Proteins of the liver cytosolic fraction from weaned piglets on a standard diet [1-314 of 1256]

Liver samples from the right lobe of weaned hybrid piglets fed a standard diet for 30 days were homogenized. After removal of nuclei, the homogenate was centrifuged at 100,000 × g, and the supernatant was taken as the cytosolic fraction, separated from microsomal membranes.

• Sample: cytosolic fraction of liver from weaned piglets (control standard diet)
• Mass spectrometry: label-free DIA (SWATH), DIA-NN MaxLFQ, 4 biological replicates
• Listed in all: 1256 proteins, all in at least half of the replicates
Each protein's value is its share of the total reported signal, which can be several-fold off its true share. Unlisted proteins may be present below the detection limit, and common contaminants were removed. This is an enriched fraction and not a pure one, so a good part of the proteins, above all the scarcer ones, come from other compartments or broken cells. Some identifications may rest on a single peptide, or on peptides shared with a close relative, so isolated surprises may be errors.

• BHMT	35000 ppm
• ADH1C	31000 ppm
• FABP1	29000 ppm
• GAPDH	22000 ppm
• ASS1	18000 ppm
• ALB	18000 ppm
• GSTO1	15000 ppm
• HBB	14000 ppm
• ALDH1A1	14000 ppm
• RGN	14000 ppm
• ALDH1L1	14000 ppm
• CPS1	14000 ppm
• LOC106510200 (glutathione transferase)	12000 ppm
• PCK2	9600 ppm
• CAT	9000 ppm
• SORD	8500 ppm
• ALDOB	8200 ppm
• ALDH9A1	8100 ppm
• PEBP1	7100 ppm
• FBP1	7100 ppm
• PRDX6	6800 ppm
• UGP2	6600 ppm
• AKR1D1	6600 ppm
• SELENBP1	6100 ppm
• COMT	6000 ppm
• PFN1	5900 ppm
• HSP90AA1	5300 ppm
• TKFC	4900 ppm
• DDT	4900 ppm
• FAH	4800 ppm
• TRAP1	4700 ppm
• SEC14L3	4700 ppm
• FASN	4700 ppm
• CTSB	4700 ppm
• LOC110255172 (Bile acid-CoA:amino acid N-acyltransferase)	4600 ppm
• PRDX1	4500 ppm
• ENO1	4400 ppm
• HPD	4300 ppm
• HSPA8	4300 ppm
• CRYZ	4200 ppm
• AKR1C1	4100 ppm
• PARK7	4100 ppm
• ALDH2	4100 ppm
• MDH2	4000 ppm
• HSPD1	4000 ppm
• HSP90AB1	3900 ppm
• ADH4	3900 ppm
• PTGR1	3900 ppm
• OTC	3900 ppm
• HBA	3800 ppm
• GSTA1	3800 ppm
• LOC100526118 (Glutathione S-transferase)	3700 ppm
• PRDX2	3700 ppm
• ACADM	3600 ppm
• PPIA	3600 ppm
• IDH1	3600 ppm
• ACSM4	3500 ppm
• SHMT1	3400 ppm
• C16H5orf49	3400 ppm
• BHMT2	3400 ppm
• ARHGDIA	3400 ppm
• ETFA	3400 ppm
• EHHADH	3300 ppm
• CTH	3300 ppm
• ECHS1	3300 ppm
• GRHPR	3200 ppm
• PCBD1	3100 ppm
• ETFB	3100 ppm
• UGDH	3100 ppm
• DPYS	3000 ppm
• ACADS	3000 ppm
• IDI1	2800 ppm
• ASL	2700 ppm
• PGK1	2700 ppm
• HPRT1	2600 ppm
• GSTZ1	2600 ppm
• PGAM1	2600 ppm
• PGM1	2600 ppm
• PRDX5	2600 ppm
• TKT	2600 ppm
• NME2	2500 ppm
• ARG1	2500 ppm
• MAT1A	2500 ppm
• LOC100622246 (Carbonyl reductase (NADPH))	2500 ppm
• AOX1	2400 ppm
• HNRNPK	2300 ppm
• HAAO	2300 ppm
• ALDH4A1	2300 ppm
• GPD1	2300 ppm
• LAP3	2300 ppm
• ACY1	2300 ppm
• PAH	2200 ppm
• ALDH6A1	2200 ppm
• SDSL	2200 ppm
• EEF1A1	2100 ppm
• GALM	2100 ppm
• GBE1	2100 ppm
• DBI	2100 ppm
• SOD1	2100 ppm
• PRDX3	2100 ppm
• GOT1	2000 ppm
• ADH5	2000 ppm
• MDH1	2000 ppm
• TST	2000 ppm
• LDHB	2000 ppm
• AKR1A1	2000 ppm
• GDI2	2000 ppm
• HSPE1	2000 ppm
• RAN	2000 ppm
• TPI1	2000 ppm
• CMBL	1900 ppm
• LOC110255331 (Acyl-CoA thioester hydrolase/bile acid-CoA amino acid N-acetyltransferase domain-containing protein)	1900 ppm
• ATOX1	1900 ppm
• PYGL	1800 ppm
• DCXR	1800 ppm
• FTCD	1800 ppm
• GANAB	1700 ppm
• NDRG2	1700 ppm
• UPB1	1700 ppm
• VCP	1700 ppm
• P4HB	1700 ppm
• PODN	1700 ppm
• GPX1	1600 ppm
• ABHD14B	1600 ppm
• PHGDH	1600 ppm
• PKLR	1600 ppm
• HADH	1600 ppm
• BDH2	1600 ppm
• ECHDC1	1600 ppm
• CNDP2	1500 ppm
• ACO1	1500 ppm
• PC	1500 ppm
• QDPR	1500 ppm
• AKR7A2	1500 ppm
• DHDH	1500 ppm
• ST13	1500 ppm
• AGXT2	1500 ppm
• HSPA5	1500 ppm
• GAPDHS	1500 ppm
• PGD	1400 ppm
• AHCY	1400 ppm
• HSD17B4	1400 ppm
• YWHAE	1400 ppm
• KHK	1400 ppm
• CFL1	1400 ppm
• YWHAG	1400 ppm
• ANXA6	1400 ppm
• EEF2	1400 ppm
• LOC100125542 (Ig-like domain-containing protein)	1400 ppm
• GULO	1400 ppm
• GSTK1	1400 ppm
• ENO3	1400 ppm
• SUCLG1	1300 ppm
• MVK	1300 ppm
• APOA1	1300 ppm
• ALDH7A1	1300 ppm
• PTGR2	1300 ppm
• PSAT1	1300 ppm
• GPI	1300 ppm
• PSME1	1300 ppm
• BLVRB	1300 ppm
• NME3	1300 ppm
• BCAT2	1200 ppm
• SEC14L2	1200 ppm
• AASS	1200 ppm
• GLUL	1200 ppm
• EEA1	1200 ppm
• GLUD1	1200 ppm
• YWHAZ	1200 ppm
• ACADSB	1200 ppm
• GATM	1200 ppm
• AHNAK	1200 ppm
• PBLD	1200 ppm
• IVD	1200 ppm
• TALDO1	1200 ppm
• RAB1B	1200 ppm, found in 3 of 4
• TCP1	1200 ppm
• GCLC	1100 ppm
• NCL	1100 ppm
• HINT1	1100 ppm
• CES1	1100 ppm
• ACTN1	1100 ppm
• UROC1	1100 ppm
• ACAT2	1100 ppm
• AK2	1100 ppm
• ORM1	1100 ppm
• KHSRP	1100 ppm
• HSPA9	1100 ppm
• PSMA7	1100 ppm
• SFN	1100 ppm, found in 3 of 4
• DECR1	1000 ppm
• CMPK1	1000 ppm
• HSD17B10	1000 ppm
• ALDH5A1	1000 ppm
• LOC100153094 (glutathione transferase)	1000 ppm
• GOT2	1000 ppm
• ACAA1	1000 ppm
• ACOT6	1000 ppm
• HNRNPR	1000 ppm
• HIBADH	990 ppm
• PHYHD1	990 ppm
• GALK1	990 ppm
• LOC100522130	980 ppm
• CTSC	960 ppm
• IDH2	960 ppm
• VAT1	960 ppm
• ALAD	940 ppm
• INMT	940 ppm
• ACSL1	930 ppm
• EPHX2	930 ppm
• GLYAT	930 ppm
• GLRX	900 ppm
• ATIC	900 ppm
• ACSS2	900 ppm
• ECI1	890 ppm
• HSPA4	890 ppm
• EEF1G	880 ppm
• HSDL2	880 ppm
• PSMA1	870 ppm
• KATNAL2	860 ppm
• PSMD5	850 ppm
• SCLY	850 ppm
• SOD2	850 ppm
• TTLL3	840 ppm
• PDIA3	840 ppm
• NQO2	840 ppm
• MTHFD1	830 ppm
• CA3	830 ppm
• ANXA5	830 ppm
• APOB	820 ppm
• HSP90B1	820 ppm
• PLOD3	810 ppm
• ACSM5	810 ppm
• GLO1	810 ppm
• SUCLG2	800 ppm
• TUBB	800 ppm
• HSD17B13	790 ppm
• FH	790 ppm
• DLST	780 ppm
• TXN	780 ppm
• TF	750 ppm
• SOWAHA	750 ppm
• HMGCL	740 ppm
• GMDS	730 ppm
• PTMS	720 ppm
• RAD23B	720 ppm
• MYH9	720 ppm
• TAGLN2	710 ppm
• C3	710 ppm
• CALR	700 ppm
• ACTBL2	700 ppm
• PCBP1	700 ppm
• HMGCS1	690 ppm
• PDIA6	690 ppm
• IQGAP2	680 ppm
• PCCB	680 ppm
• MRM1	680 ppm
• CAP1	680 ppm
• GPD1L	680 ppm
• CTSD	680 ppm
• PKM	680 ppm
• SAR1B	670 ppm
• SF3B3	670 ppm
• CDKL2	670 ppm
• TPM3	660 ppm
• GCKR	660 ppm
• MTAP	660 ppm
• HNRNPU	660 ppm
• HYI	660 ppm
• GCDH	660 ppm
• PSME2	650 ppm
• LOC100302368 (trypsin)	650 ppm
• YWHAB	640 ppm
• AK3	640 ppm
• HNRNPA2B1	640 ppm
• HPX	630 ppm
• AFMID	630 ppm
• COPA	630 ppm
• VAPA	630 ppm
• DMGDH	620 ppm
• CCT8	620 ppm
• LOC100158003 (Tubulin alpha chain)	620 ppm
• STARD10	620 ppm
• HSPB1	620 ppm
• ACSM2B	610 ppm
• HNRNPUL1	610 ppm
• PCCA	610 ppm
• LYPLA1	610 ppm
• NADK2	610 ppm
• CDC42	610 ppm
• CLIC4	600 ppm
• PGM2	600 ppm
• FTL	600 ppm
• MIF	600 ppm
• RBP5	600 ppm
• ALDH8A1	590 ppm
• ACAA2	590 ppm
• PDIA4	580 ppm
• PCK1	580 ppm
• LTA4H	570 ppm
• ACO2	570 ppm
• CS	570 ppm
• VAPB	570 ppm
• CCT7	570 ppm
• ALDOA	560 ppm
• SARDH	560 ppm
• SKP1	560 ppm
• DARS1	560 ppm
• NPEPPS	550 ppm
• GUSB	550 ppm
• UBA1	550 ppm
• SHPK	550 ppm
• PSMA4	550 ppm
• EIF4A1	550 ppm

Hepatocyte cytosolic proteins lead the list, including BHMT, alcohol dehydrogenase ADH1C, fatty-acid-binding protein FABP1 and glutathione transferases involved in phase II conjugation. The urea-cycle enzymes CPS1 and OTC, together with TRAP1, HSPD1 and MDH2, are mitochondrial, so the fraction carries some matrix protein released during homogenization. Hemoglobin chains reflect blood in the tissue.